**Large ribosomal subunit protein bL17 (rplQ) in Mycolicibacterium smegmatis**

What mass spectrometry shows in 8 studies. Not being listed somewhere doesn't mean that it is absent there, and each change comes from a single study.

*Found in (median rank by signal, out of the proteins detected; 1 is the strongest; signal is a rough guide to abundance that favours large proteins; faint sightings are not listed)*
* cultured cells — #220 of 2800 (7 studies, 70 to 820)

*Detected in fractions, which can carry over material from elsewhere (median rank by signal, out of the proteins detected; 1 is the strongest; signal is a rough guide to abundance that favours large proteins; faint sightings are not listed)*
* cultured cells, ribosomes — #93 of 3100 (1 study)
* cultured cells, soluble fraction — #350 of 1600 (1 study)